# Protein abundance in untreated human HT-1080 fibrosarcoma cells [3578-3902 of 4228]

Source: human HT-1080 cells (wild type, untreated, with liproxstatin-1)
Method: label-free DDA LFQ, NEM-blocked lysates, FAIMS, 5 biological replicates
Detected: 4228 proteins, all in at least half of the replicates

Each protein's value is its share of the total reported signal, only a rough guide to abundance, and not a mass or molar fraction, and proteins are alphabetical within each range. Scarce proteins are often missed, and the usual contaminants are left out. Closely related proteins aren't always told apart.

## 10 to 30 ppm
gene	name
CA2	Carbonic anhydrase 2
CHTF18	Chromosome transmission fidelity protein 18 homolog
CXorf38	Uncharacterized protein CXorf38
DHX33	ATP-dependent RNA helicase DHX33
ELP6	Elongator complex protein 6
FOXRED1	FAD-dependent oxidoreductase domain-containing protein 1
GOLGA5	Golgin subfamily A member 5
IGFBP7	Insulin-like growth factor-binding protein 7
KLHDC4	Kelch domain-containing protein 4
MED24	Mediator of RNA polymerase II transcription subunit 24
PHLDB1	Pleckstrin homology-like domain family B member 1
RABEPK	Rab9 effector protein with kelch motifs
UBR2	E3 ubiquitin-protein ligase UBR2

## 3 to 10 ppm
symbol	name
ABCB6	ATP-binding cassette sub-family B member 6
ABHD11	sn-1-specific diacylglycerol lipase ABHD11
ACD	Adrenocortical dysplasia protein homolog
ACOT8	Acyl-coenzyme A thioesterase 8
ACOX1	Peroxisomal acyl-coenzyme A oxidase 1
ACOX3	Peroxisomal acyl-coenzyme A oxidase 3
ACSF3	Malonate--CoA ligase ACSF3, mitochondrial
ACSS2	Acetyl-coenzyme A synthetase, cytoplasmic
ACTR10	Actin-related protein 10
ADD3	Gamma-adducin
AGAP3	Arf-GAP with GTPase, ANK repeat and PH domain-containing protein 3
AGL	Glycogen debranching enzyme
AGTRAP	Type-1 angiotensin II receptor-associated protein
AK6	Adenylate kinase isoenzyme 6
AKAP10	A-kinase anchor protein 10, mitochondrial
ALDH3A2	Aldehyde dehydrogenase family 3 member A2
AMDHD2	N-acetylglucosamine-6-phosphate deacetylase
AMOTL2	Angiomotin-like protein 2
ANAPC1	Anaphase-promoting complex subunit 1
ANAPC7	Anaphase-promoting complex subunit 7
ANKZF1	tRNA endonuclease ANKZF1
APOBEC3C	DNA dC->dU-editing enzyme APOBEC-3C
APOO	MICOS complex subunit MIC26
APP	Amyloid-beta precursor protein
APPL2	DCC-interacting protein 13-beta
ARHGAP5	Rho GTPase-activating protein 5
ARHGEF28	Rho guanine nucleotide exchange factor 28
ARL6IP4	ADP-ribosylation factor-like protein 6-interacting protein 4
ARMC10	Armadillo repeat-containing protein 10
ARMC8	Armadillo repeat-containing protein 8
ASAP2	Arf-GAP with SH3 domain, ANK repeat and PH domain-containing protein 2
ASL	Argininosuccinate lyase
ATG4B	Cysteine protease ATG4B
ATG9A	Autophagy-related protein 9A
ATL2	Atlastin-2
ATP6V0A1	V-type proton ATPase 116 kDa subunit a 1
ATP6V1F	V-type proton ATPase subunit F
BAZ1A	Bromodomain adjacent to zinc finger domain protein 1A
BBX	HMG box transcription factor BBX
BCAS2	Pre-mRNA-splicing factor SPF27
BCKDK	Branched-chain alpha-ketoacid dehydrogenase kinase
BFSP1	Filensin
BPTF	Nucleosome-remodeling factor subunit BPTF
BRD8	Bromodomain-containing protein 8
C17orf75	Protein Njmu-R1
C3orf38	Uncharacterized protein C3orf38
CANT1	Soluble calcium-activated nucleotidase 1
CARS2	Probable cysteine--tRNA ligase, mitochondrial
CASP8	Caspase-8
CCDC22	Coiled-coil domain-containing protein 22
CD82	CD82 antigen
CDCA2	Cell division cycle-associated protein 2
CDS2	Phosphatidate cytidylyltransferase 2
CEMIP2	Cell surface hyaluronidase CEMIP2
CENPC	Centromere protein C
CFTR	Cystic fibrosis transmembrane conductance regulator
CHAC2	Glutathione-specific gamma-glutamylcyclotransferase 2
CHD2	Chromodomain-helicase-DNA-binding protein 2
CHD9	Chromodomain-helicase-DNA-binding protein 9
CHMP7	Charged multivesicular body protein 7
CIAO1	Probable cytosolic iron-sulfur protein assembly protein CIAO1
CIAO2A	Cytosolic iron-sulfur assembly component 2A
CKAP2	Cytoskeleton-associated protein 2
CLIP2	CAP-Gly domain-containing linker protein 2
CNOT11	CCR4-NOT transcription complex subunit 11
CNOT7	CCR4-NOT transcription complex subunit 7
COG7	Conserved oligomeric Golgi complex subunit 7
COMMD4	COMM domain-containing protein 4
CPNE8	Copine-8
CPT2	Carnitine O-palmitoyltransferase 2, mitochondrial
CREBBP	CREB-binding protein
CTH	Cystathionine gamma-lyase
CTNNA2	Catenin alpha-2
CUL7	Cullin-7
DAG1	Dystroglycan 1
DCUN1D3	DCN1-like protein 3
DENND10/DENND10P1	DENN domain-containing protein 10
DGCR8	Microprocessor complex subunit DGCR8
DICER1	Endoribonuclease Dicer
DOK1	Docking protein 1
DOLPP1	Dolichyldiphosphatase 1
ECSIT	Evolutionarily conserved signaling intermediate in Toll pathway, mitochondrial
EEF2K	Eukaryotic elongation factor 2 kinase
EIPR1	EARP and GARP complex-interacting protein 1
ELMO2	Engulfment and cell motility protein 2
EMC4	ER membrane protein complex subunit 4
EP400	E1A-binding protein p400
ERCC2	General transcription and DNA repair factor IIH helicase subunit XPD
ERCC4	DNA repair endonuclease XPF
ERRFI1	ERBB receptor feedback inhibitor 1
ETV6	Transcription factor ETV6
EXO1	Exonuclease 1
FADD	FAS-associated death domain protein
FAM210A	Protein FAM210A
FBXW11	F-box/WD repeat-containing protein 11
FEM1B	Protein fem-1 homolog B
FHIP2B	FHF complex subunit HOOK-interacting protein 2B
FN3KRP	protein-ribulosamine 3-kinase
FNBP1L	Formin-binding protein 1-like
FRMD5	FERM domain-containing protein 5
GABARAPL2	Gamma-aminobutyric acid receptor-associated protein-like 2
GALNT4	Polypeptide N-acetylgalactosaminyltransferase 4
GAS2L1	GAS2-like protein 1
GCC2	GRIP and coiled-coil domain-containing protein 2
GIT2	ARF GTPase-activating protein GIT2
GLA	Alpha-galactosidase A
GLYR1	Cytokine-like nuclear factor N-PAC
GNAI1	Guanine nucleotide-binding protein G(i) subunit alpha-1
GPR89B/GPR89A	Golgi pH regulator B
GPX1	Glutathione peroxidase 1
GPX4	Phospholipid hydroperoxide glutathione peroxidase GPX4
GTF2H4	General transcription factor IIH subunit 4
GTPBP10	GTP-binding protein 10
GXYLT1	Glucoside xylosyltransferase 1
H6PD	GDH/6PGL endoplasmic bifunctional protein
HDGFL3	Hepatoma-derived growth factor-related protein 3
HIP1R	Huntingtin-interacting protein 1-related protein
HSPE1-MOB4	10 kDa heat shock protein, mitochondrial
IFIT5	Interferon-induced protein with tetratricopeptide repeats 5
IKBKG	NF-kappa-B essential modulator
IL6ST	Interleukin-6 receptor subunit beta
INCENP	Inner centromere protein
INTS7	Integrator complex subunit 7
IRAK1	Interleukin-1 receptor-associated kinase 1
ITPK1	Inositol-tetrakisphosphate 1-kinase
ITSN1	Intersectin-1
KDELR1	ER lumen protein-retaining receptor 1
KDM3A	Lysine-specific demethylase 3A
KIAA2013	Uncharacterized protein KIAA2013
KIDINS220	Kinase D-interacting substrate of 220 kDa
KIF1B	Kinesin-like protein KIF1B
KLHL11	Kelch-like protein 11
KMT2A	Histone-lysine N-methyltransferase 2A
LAMTOR3	Ragulator complex protein LAMTOR3
LDLR	Low-density lipoprotein receptor
LIN54	Protein lin-54 homolog
LMAN2L	VIP36-like protein
LMF2	Lipase maturation factor 2
LOXL2	Lysyl oxidase homolog 2
LRRC1	Leucine-rich repeat-containing protein 1
MAGEA11	Melanoma-associated antigen 11
MAGEA6	Melanoma-associated antigen 6
MANBAL	Protein MANBAL
MAPKAPK3	MAP kinase-activated protein kinase 3
MAPRE2	Microtubule-associated protein RP/EB family member 2
MBD3	Methyl-CpG-binding domain protein 3
MBLAC2	Acyl-coenzyme A thioesterase MBLAC2
MCL1	Induced myeloid leukemia cell differentiation protein Mcl-1
MCM3AP	Germinal-center associated nuclear protein
MED12	Mediator of RNA polymerase II transcription subunit 12
MED16	Mediator of RNA polymerase II transcription subunit 16
MED17	Mediator of RNA polymerase II transcription subunit 17
MEN1	Menin
METTL16	RNA N(6)-adenosine-methyltransferase METTL16
MGAT5	Alpha-1,6-mannosylglycoprotein 6-beta-N-acetylglucosaminyltransferase A
MGRN1	E3 ubiquitin-protein ligase MGRN1
MIA2	Melanoma inhibitory activity protein 2
MICU2	Calcium uptake protein 2, mitochondrial
MID1	E3 ubiquitin-protein ligase Midline-1
MINK1	Misshapen-like kinase 1
MLLT1	Protein ENL
MLLT11	Protein AF1q
MOCS3	Adenylyltransferase and sulfurtransferase MOCS3
MORC3	MORC family CW-type zinc finger protein 3
MRC2	C-type mannose receptor 2
MRPL13	Large ribosomal subunit protein uL13m
MRPL40	Large ribosomal subunit protein mL40
MRPL41	Large ribosomal subunit protein mL41
MRPL47	Large ribosomal subunit protein uL29m
MRPL49	Large ribosomal subunit protein mL49
MRPL53	Large ribosomal subunit protein mL53
MRPS11	Small ribosomal subunit protein uS11m
MSH3	DNA mismatch repair protein Msh3
MSTO1	Protein misato homolog 1
MT-ND4	NADH-ubiquinone oxidoreductase chain 4
MT-ND5	NADH-ubiquinone oxidoreductase chain 5
MTCL1	Microtubule cross-linking factor 1
MTMR2	Phosphatidylinositol-3,5-bisphosphate 3-phosphatase MTMR2
MYO19	Unconventional myosin-XIX
MYO1D	Unconventional myosin-Id
NCAPD3	Condensin-2 complex subunit D3
NCOR1	Nuclear receptor corepressor 1
NDUFAF7	Protein arginine methyltransferase NDUFAF7, mitochondrial
NDUFB9	NADH dehydrogenase [ubiquinone] 1 beta subcomplex subunit 9
NEDD4	E3 ubiquitin-protein ligase NEDD4
NEK9	Serine/threonine-protein kinase Nek9
NEXN	Nexilin
NF1	Neurofibromin
NFIA	Nuclear factor 1 A-type
NIPSNAP2	Protein NipSnap homolog 2
NKIRAS1	NF-kappa-B inhibitor-interacting Ras-like protein 1
NOL8	Nucleolar protein 8
NR2F2	COUP transcription factor 2
NSMAF	Protein FAN
NSMCE4A	Non-structural maintenance of chromosomes element 4 homolog A
NUDT2	Bis(5'-nucleosyl)-tetraphosphatase [asymmetrical]
NVL	Nuclear valosin-containing protein-like
OBI1	ORC ubiquitin ligase 1
OCRL	Inositol polyphosphate 5-phosphatase OCRL
ORC1	Origin recognition complex subunit 1
ORC5	Origin recognition complex subunit 5
OSBPL5	Oxysterol-binding protein-related protein 5
PAAF1	Proteasomal ATPase-associated factor 1
PARG	Poly(ADP-ribose) glycohydrolase
PARP14	Protein mono-ADP-ribosyltransferase PARP14
PEX3	Peroxisomal biogenesis factor 3
PHF8	Histone lysine demethylase PHF8
PHLDA2	Pleckstrin homology-like domain family A member 2
PI4KA	Phosphatidylinositol 4-kinase alpha
PIH1D1	PIH1 domain-containing protein 1
PIK3CB	Phosphatidylinositol 4,5-bisphosphate 3-kinase catalytic subunit beta isoform
PJA2	E3 ubiquitin-protein ligase Praja-2
PLAUR	Urokinase plasminogen activator surface receptor
PLBD2	Putative phospholipase B-like 2
PNKP	Bifunctional polynucleotide phosphatase/kinase
POLB	DNA polymerase beta
POMK	Protein O-mannose kinase
PRKAB2	5'-AMP-activated protein kinase subunit beta-2
PRKAG2	5'-AMP-activated protein kinase subunit gamma-2
PRKD2	Serine/threonine-protein kinase D2
PTPN9	Tyrosine-protein phosphatase non-receptor type 9
PYROXD1	Pyridine nucleotide-disulfide oxidoreductase domain-containing protein 1
RAB24	Ras-related protein Rab-24
RAB2B	Ras-related protein Rab-2B
RAB32	Ras-related protein Rab-32
RANBP9	Ran-binding protein 9
RDH14	Retinol dehydrogenase 14
RHOBTB3	Rho-related BTB domain-containing protein 3
RIDA	2-iminobutanoate/2-iminopropanoate deaminase
RNF113A	E3 ubiquitin-protein ligase RNF113A
RNF14	E3 ubiquitin-protein ligase RNF14
RNF213	E3 ubiquitin-protein ligase RNF213
ROCK1	Rho-associated protein kinase 1
RREB1	Ras-responsive element-binding protein 1
RSF1	Remodeling and spacing factor 1
RUFY2	RUN and FYVE domain-containing protein 2
SCFD2	Sec1 family domain-containing protein 2
SELENOI	Ethanolaminephosphotransferase 1
SEPHS2	Selenide, water dikinase 2
SERPINB2	Plasminogen activator inhibitor 2
SHKBP1	SH3KBP1-binding protein 1
SIRT5	NAD-dependent protein deacylase sirtuin-5, mitochondrial
SKP2	S-phase kinase-associated protein 2
SLC12A2	Solute carrier family 12 member 2
SLC25A15	Mitochondrial ornithine transporter 1
SLC33A1	Acetyl-coenzyme A transporter 1
SLC6A6	Sodium- and chloride-dependent taurine transporter
SLFN5	Schlafen family member 5
SMAD4	Mothers against decapentaplegic homolog 4
SMARCAL1	SWI/SNF-related matrix-associated actin-dependent regulator of chromatin subfamily A-like protein 1
SMC5	Structural maintenance of chromosomes protein 5
SMG1	Serine/threonine-protein kinase SMG1
SNX4	Sorting nexin-4
SNX9	Sorting nexin-9
STAT5B	Signal transducer and activator of transcription 5B
STX10	Syntaxin-10
STX12	Syntaxin-12
SUFU	Suppressor of fused homolog
SYF2	Pre-mRNA-splicing factor SYF2
SYNRG	Synergin gamma
TAOK1	Serine/threonine-protein kinase TAO1
TASOR2	Protein TASOR 2
TBC1D2	TBC1 domain family member 2A
TBC1D23	TBC1 domain family member 23
TERF2IP	Telomeric repeat-binding factor 2-interacting protein 1
TGFB1	Transforming growth factor beta-1 proprotein
TGFB1I1	Transforming growth factor beta-1-induced transcript 1 protein
THADA	tRNA (32-2'-O)-methyltransferase regulator THADA
THAP12	52 kDa repressor of the inhibitor of the protein kinase
TLN2	Talin-2
TMEM147	BOS complex subunit TMEM147
TMUB1	Transmembrane and ubiquitin-like domain-containing protein 1
TNRC6A	Trinucleotide repeat-containing gene 6A protein
TPBG	Trophoblast glycoprotein
TRAPPC8	Trafficking protein particle complex subunit 8
TRIM24	Transcription intermediary factor 1-alpha
TRIM3	Tripartite motif-containing protein 3
TRIM38	E3 ubiquitin-protein ligase TRIM38
TRIM5	Tripartite motif-containing protein 5
TRIT1	tRNA dimethylallyltransferase
TUBGCP4	Gamma-tubulin complex component 4
TUBGCP6	Gamma-tubulin complex component 6
TXNRD2	Thioredoxin reductase 2, mitochondrial
TYW5	tRNA wybutosine-synthesizing protein 5
UGCG	Ceramide glucosyltransferase
UIMC1	BRCA1-A complex subunit RAP80
UNC119B/UNC119	Protein unc-119 homolog B
UNG	Uracil-DNA glycosylase
VPS11	Vacuolar protein sorting-associated protein 11 homolog
VPS52	Vacuolar protein sorting-associated protein 52 homolog
VRK2	Serine/threonine-protein kinase VRK2
VWA8	von Willebrand factor A domain-containing protein 8
WAC	WW domain-containing adapter protein with coiled-coil
WASF1	Actin-binding protein WASF1
WDR11	WD repeat-containing protein 11
WDR37	WD repeat-containing protein 37
WDR44	WD repeat-containing protein 44
WDR73	Integrator complex assembly factor WDR73
YIPF3	Protein YIPF3
YTHDC2	3'-5' RNA helicase YTHDC2
ZBTB7A	Zinc finger and BTB domain-containing protein 7A
ZC3H7B	Zinc finger CCCH domain-containing protein 7B
ZC3H8	Zinc finger CCCH domain-containing protein 8
ZFPL1	Zinc finger protein-like 1
ZMYM4	Zinc finger MYM-type protein 4
ZNF512B	Zinc finger protein 512B
ZNF574	Zinc finger protein 574
ZNF592	Zinc finger protein 592
ZNF593	Zinc finger protein 593
ZNF687	Zinc finger protein 687
ZNF787	Zinc finger protein 787
ZYG11B	Protein zyg-11 homolog B